Candida albicans RPL7 Rpl7p [Q59V85]

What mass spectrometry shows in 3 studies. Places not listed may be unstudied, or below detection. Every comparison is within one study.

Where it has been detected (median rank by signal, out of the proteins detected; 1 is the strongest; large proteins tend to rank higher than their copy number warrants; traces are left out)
* cultured cells  rank 1000 of 3800 (2 studies, 620 to 1400)
* bone marrow-derived macrophages (Mus musculus with Candida albicans)  rank 4500 of 9300 (1 study)

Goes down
* Candida albicans SC5314 cells | Lee medium vs YNB minimal medium | 4.3-fold (n=4)